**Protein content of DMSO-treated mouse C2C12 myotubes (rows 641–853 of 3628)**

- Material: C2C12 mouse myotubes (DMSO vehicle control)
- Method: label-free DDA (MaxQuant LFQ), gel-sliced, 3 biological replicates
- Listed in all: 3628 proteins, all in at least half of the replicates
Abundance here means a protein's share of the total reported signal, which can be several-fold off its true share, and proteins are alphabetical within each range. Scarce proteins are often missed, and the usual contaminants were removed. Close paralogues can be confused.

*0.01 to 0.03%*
gene	accession	description
Acaa2	Q8BWT1	3-ketoacyl-CoA thiolase, mitochondrial
Acads	Q07417	Short-chain specific acyl-CoA dehydrogenase, mitochondrial
Actn2	Q9JI91	Alpha-actinin-2
Actr1a	P61164	Alpha-centractin
Actr2	P61161	Actin-related protein 2
Adipoq	Q60994	Adiponectin
Adss1	P28650	Adenylosuccinate synthetase isozyme 1
Ak2	Q9WTP6	Adenylate kinase 2, mitochondrial
Anxa11	P97384	Annexin A11
Anxa7	Q07076	Annexin A7
Ap1s1	P61967	AP-1 complex subunit sigma-1A
Ap4e1	Q80V94	AP-4 complex subunit epsilon-1
Arl3	Q9WUL7	ADP-ribosylation factor-like protein 3
Atg3	Q9CPX6	Ubiquitin-like-conjugating enzyme ATG3
Atic	Q9CWJ9	Bifunctional purine biosynthesis protein ATIC
Atp6v1e1	P50518	V-type proton ATPase subunit E 1
Bag2	Q91YN9	BAG family molecular chaperone regulator 2
Blvrb	Q923D2	Flavin reductase (NADPH)
Bri3bp	Q8BXV2	BRI3-binding protein
Cacybp	Q9CXW3	Calcyclin-binding protein
Card19	Q9D1I2	Caspase recruitment domain-containing protein 19
Casp3	P70677	Caspase-3
Casq2	O09161	Calsequestrin-2
Cct6a	P80317	T-complex protein 1 subunit zeta
Cdk1	P11440	Cyclin-dependent kinase 1
Cdk4	P30285	Cyclin-dependent kinase 4
Cdv3	Q4VAA2	Protein CDV3
Cirbp	P60824	Cold-inducible RNA-binding protein
Ckap4	Q8BMK4	Cytoskeleton-associated protein 4
Clip2	Q9Z0H8	CAP-Gly domain-containing linker protein 2
Clpp	O88696	ATP-dependent Clp protease proteolytic subunit, mitochondrial
Cmbl	Q8R1G2	Carboxymethylenebutenolidase homolog
Cnpy4	Q8BQ47	Protein canopy homolog 4
Copz1	P61924	Coatomer subunit zeta-1
Coq9	Q8K1Z0	Ubiquinone biosynthesis protein COQ9, mitochondrial
Crabp2	P22935	Cellular retinoic acid-binding protein 2
Csrp3	P50462	Cysteine and glycine-rich protein 3
Dbnl	Q62418	Drebrin-like protein
Dcun1d1	Q9QZ73	DCN1-like protein 1
Ddost	O54734	Dolichyl-diphosphooligosaccharide--protein glycosyltransferase 48 kDa subunit
Ddx3x/D1Pas1/Ddx3y	Q62167	ATP-dependent RNA helicase DDX3X
Dhrs1	Q99L04	Dehydrogenase/reductase SDR family member 1
Dld	O08749	Dihydrolipoyl dehydrogenase, mitochondrial
Dnph1	Q80VJ3	5-hydroxymethyl-dUMP N-hydrolase
Dpm1	O70152	Dolichol-phosphate mannosyltransferase subunit 1
Dpysl3	Q62188	Dihydropyrimidinase-related protein 3
Ebp	P70245	3-beta-hydroxysteroid-Delta(8),Delta(7)-isomerase
Ehd1	Q9WVK4	EH domain-containing protein 1
Ehd4	Q9EQP2	EH domain-containing protein 4
Eif2s1	Q6ZWX6	Eukaryotic translation initiation factor 2 subunit 1
Eif3a	P23116	Eukaryotic translation initiation factor 3 subunit A
Eif3j1/Eif3j2	Q3UGC7	Eukaryotic translation initiation factor 3 subunit J-A
Eif4a2	P10630	Eukaryotic initiation factor 4A-II
Emc2	Q9CRD2	ER membrane protein complex subunit 2
Emc8	O70378	ER membrane protein complex subunit 8
Erg28	Q9ERY9	Ergosterol biosynthetic protein 28 homolog
Esyt1	Q3U7R1	Extended synaptotagmin-1
Ethe1	Q9DCM0	Persulfide dioxygenase ETHE1, mitochondrial
Fam210a	Q8BGY7	Protein FAM210A
Fasn	P19096	Fatty acid synthase
Fh	P97807	Fumarate hydratase, mitochondrial
Fis1	Q9CQ92	Mitochondrial fission 1 protein
Flnb	Q80X90	Filamin-B
FRRS1	Q8K385	Ferric-chelate reductase 1
Fyco1	Q8VDC1	FYVE and coiled-coil domain-containing protein 1
Gaa	P70699	Lysosomal alpha-glucosidase
Gamt	O35969	Guanidinoacetate N-methyltransferase
Gars1	Q9CZD3	Glycine--tRNA ligase
Golim4	Q8BXA1	Golgi integral membrane protein 4
Gsn	P13020	Gelsolin
Gss	P51855	Glutathione synthetase
Gsta4	P24472	Glutathione S-transferase A4
Gstz1	Q9WVL0	Maleylacetoacetate isomerase
Hadha	Q8BMS1	Trifunctional enzyme subunit alpha, mitochondrial
Hdhd2	Q3UGR5	Haloacid dehalogenase-like hydrolase domain-containing protein 2
Hdhd3	Q9CYW4	Haloacid dehalogenase-like hydrolase domain-containing protein 3
Hibadh	Q99L13	3-hydroxyisobutyrate dehydrogenase, mitochondrial
Hmgcl	P38060	Hydroxymethylglutaryl-CoA lyase, mitochondrial
Hmox2	O70252	Heme oxygenase 2
Hnrnpk	P61979	Heterogeneous nuclear ribonucleoprotein K
Hnrnpm	Q9D0E1	Heterogeneous nuclear ribonucleoprotein M
Hspa4	Q61316	Heat shock 70 kDa protein 4
Hspb2	Q99PR8	Heat shock protein beta-2
Idh2	P54071	Isocitrate dehydrogenase [NADP], mitochondrial
Idi1	P58044	Isopentenyl-diphosphate Delta-isomerase 1
Immt	Q8CAQ8	MICOS complex subunit Mic60
Iqgap1	Q9JKF1	Ras GTPase-activating-like protein IQGAP1
Iscu	Q9D7P6	Iron-sulfur cluster assembly enzyme ISCU
Itga5	P11688	Integrin alpha-5
Klhl41	A2AUC9	Kelch-like protein 41
Kpnb1	P70168	Importin subunit beta-1
Kras	P32883	GTPase KRas
Lage3	Q9CR70	EKC/KEOPS complex subunit Lage3
Lims1/Lims2	Q99JW4	LIM and senescent cell antigen-like-containing domain protein 1
Lsm1	Q8VC85	U6 snRNA-associated Sm-like protein LSm1
Lyrm4	Q8K215	LYR motif-containing protein 4
Lzic	Q8K3C3	Protein LZIC
Mapre1	Q61166	Microtubule-associated protein RP/EB family member 1
Mrpl17	Q9D8P4	Large ribosomal subunit protein bL17m
Mrpl18	Q9CQL5	Large ribosomal subunit protein uL18m
Mrpl22	Q8BU88	Large ribosomal subunit protein uL22m
Mrpl49	Q9CQ40	Large ribosomal subunit protein mL49
Mrpl50	Q8VDT9	Large ribosomal subunit protein mL50
Mrpl53	Q9D1H8	Large ribosomal subunit protein mL53
Mrps14	Q9CR88	Small ribosomal subunit protein uS14m
Mrps17	Q9CQE3	Small ribosomal subunit protein uS17m
Mrps18a	Q99N85	Large ribosomal subunit protein mL66
Mrps28	Q9CY16	Small ribosomal subunit protein bS1m
Naa20	P61600	N-alpha-acetyltransferase 20
Nars1	Q8BP47	Asparagine--tRNA ligase, cytoplasmic
Natd1	Q9DBW3	Protein NATD1
Ncam1	P13595	Neural cell adhesion molecule 1
Ndufa10	Q99LC3	NADH dehydrogenase [ubiquinone] 1 alpha subcomplex subunit 10, mitochondrial
Ndufs7	Q9DC70	NADH dehydrogenase [ubiquinone] iron-sulfur protein 7, mitochondrial
Nfu1	Q9QZ23	NFU1 iron-sulfur cluster scaffold homolog, mitochondrial
Npm3	Q9CPP0	Nucleoplasmin-3
Nudt21	Q9CQF3	Cleavage and polyadenylation specificity factor subunit 5
Nudt5	Q9JKX6	ADP-sugar pyrophosphatase
Pa2g4	P50580	Proliferation-associated protein 2G4
Pacsin3	Q99JB8	Protein kinase C and casein kinase II substrate protein 3
Pafah1b3	Q61205	Platelet-activating factor acetylhydrolase IB subunit alpha1
Pcbp1	P60335	Poly(rC)-binding protein 1
Pcna	P17918	Proliferating cell nuclear antigen
Pdcd10	Q8VE70	Programmed cell death protein 10
Pdcd5	P56812	Programmed cell death protein 5
Pdcl3	Q8BVF2	Phosducin-like protein 3
Pdlim1	O70400	PDZ and LIM domain protein 1
Pgd	Q9DCD0	6-phosphogluconate dehydrogenase, decarboxylating
Pgp	Q8CHP8	Glycerol-3-phosphate phosphatase
Pgrmc1	O55022	Membrane-associated progesterone receptor component 1
Pls3	Q99K51	Plastin-3
Pmm2	Q9Z2M7	Phosphomannomutase 2
Polr2i	P60898	DNA-directed RNA polymerase II subunit RPB9
Ppa1	Q9D819	Inorganic pyrophosphatase
Ppp2r1a	Q76MZ3	Serine/threonine-protein phosphatase 2A 65 kDa regulatory subunit A alpha isoform
Prep	Q9QUR6	Prolyl endopeptidase
Prkaca	P05132	cAMP-dependent protein kinase catalytic subunit alpha
Prkar1a	Q9DBC7	cAMP-dependent protein kinase type I-alpha regulatory subunit
Psmb7	P70195	Proteasome subunit beta type-7
Psmc2	P46471	26S proteasome regulatory subunit 7
Psmc3	O88685	26S proteasome regulatory subunit 6A
Psmc4	P54775	26S proteasome regulatory subunit 6B
Psmc6	P62334	26S proteasome regulatory subunit 10B
Psmd11	Q8BG32	26S proteasome non-ATPase regulatory subunit 11
Psmd12	Q9D8W5	26S proteasome non-ATPase regulatory subunit 12
Psmd13	Q9WVJ2	26S proteasome non-ATPase regulatory subunit 13
Psmd2	Q8VDM4	26S proteasome non-ATPase regulatory subunit 2
Psmd3	P14685	26S proteasome non-ATPase regulatory subunit 3
Psmd6	Q99JI4	26S proteasome non-ATPase regulatory subunit 6
Psmd7	P26516	26S proteasome non-ATPase regulatory subunit 7
Psmd9	Q9CR00	26S proteasome non-ATPase regulatory subunit 9
Psme1	P97371	Proteasome activator complex subunit 1
Ptgis	O35074	Prostacyclin synthase
Ptp4a2	O70274	Protein tyrosine phosphatase type IVA 2
Ptrhd1	D3Z4S3	Putative peptidyl-tRNA hydrolase PTRHD1
Qtrt2	B8ZXI1	Queuine tRNA-ribosyltransferase accessory subunit 2
Rab8a	P55258	Ras-related protein Rab-8A
Rabac1	Q9Z0S9	Prenylated Rab acceptor protein 1
Ralb/Rala	Q9JIW9	Ras-related protein Ral-B
Rdh11	Q9QYF1	Retinol dehydrogenase 11
Rexo2	Q9D8S4	Oligoribonuclease, mitochondrial
Rhob	P62746	Rho-related GTP-binding protein RhoB
Rida	P52760	2-iminobutanoate/2-iminopropanoate deaminase
Rmdn1	Q9DCV4	Regulator of microtubule dynamics protein 1
Rpa3	Q9CQ71	Replication protein A 14 kDa subunit
Rpn2	Q9DBG6	Dolichyl-diphosphooligosaccharide--protein glycosyltransferase subunit 2
S100a16	Q9D708	Protein S100-A16
Sdha	Q8K2B3	Succinate dehydrogenase [ubiquinone] flavoprotein subunit, mitochondrial
Septin2	P42208	Septin-2
Shmt2	Q9CZN7	Serine hydroxymethyltransferase, mitochondrial
Slc25a20	Q9Z2Z6	Mitochondrial carnitine/acylcarnitine carrier protein
Slc25a5	P51881	ADP/ATP translocase 2
Slc2a6	Q3UDF0	Solute carrier family 2, facilitated glucose transporter member 6
Sorcs2	Q9EPR5	VPS10 domain-containing receptor SorCS2
Srm	Q64674	Spermidine synthase
Ssbp1	Q9CYR0	Single-stranded DNA-binding protein, mitochondrial
St13	Q99L47	Hsc70-interacting protein
Stat5b/Stat5a	P42232	Signal transducer and activator of transcription 5B
Stmn1	P54227	Stathmin
Stom	P54116	Stomatin
Syne2	Q6ZWQ0	Nesprin-2
Synpo2l	Q8BWB1	Synaptopodin 2-like protein
Tars1	Q9D0R2	Threonine--tRNA ligase 1, cytoplasmic
Tbcb	Q9D1E6	Tubulin-folding cofactor B
Tceal7	A3KGA4	Transcription elongation factor A protein-like 7
Tcp1	P11983	T-complex protein 1 subunit alpha
Timm17b	Q9Z0V7	Mitochondrial import inner membrane translocase subunit Tim17-B
Timm23	Q9WTQ8	Mitochondrial import inner membrane translocase subunit Tim23
Tmed4	Q8R1V4	Transmembrane emp24 domain-containing protein 4
Tmed5	Q9CXE7	Transmembrane emp24 domain-containing protein 5
Tmem126a	Q9D8Y1	Transmembrane protein 126A
Tollip	Q9QZ06	Toll-interacting protein
Tomm34	Q9CYG7	Mitochondrial import receptor subunit TOM34
Tsnax	Q9QZE7	Translin-associated protein X
Tspo	P50637	Translocator protein
Tubb3	Q9ERD7	Tubulin beta-3 chain
Tufm	Q8BFR5	Elongation factor Tu, mitochondrial
Txndc5	Q91W90	Thioredoxin domain-containing protein 5
Ube2k	P61087	Ubiquitin-conjugating enzyme E2 K
Uchl3/Uchl4	Q9JKB1	Ubiquitin carboxyl-terminal hydrolase isozyme L3
Ufc1	Q9CR09	Ubiquitin-fold modifier-conjugating enzyme 1
Uqcrc1	Q9CZ13	Cytochrome b-c1 complex subunit 1, mitochondrial
Usp9x	P70398	Ubiquitin carboxyl-terminal hydrolase 9X
Vamp2	P63044	Vesicle-associated membrane protein 2
Vamp8	O70404	Vesicle-associated membrane protein 8
Vat1	Q62465	Synaptic vesicle membrane protein VAT-1 homolog
Vav2	Q60992	Guanine nucleotide exchange factor VAV2
Vbp1	P61759	Prefoldin subunit 3
Vma21	Q78T54	Vacuolar ATPase assembly integral membrane protein Vma21
Wdr1	O88342	WD repeat-containing protein 1
Ybx3	Q9JKB3	Y-box-binding protein 3
Ypel5	P62700	Protein yippee-like 5
Zyx	Q62523	Zyxin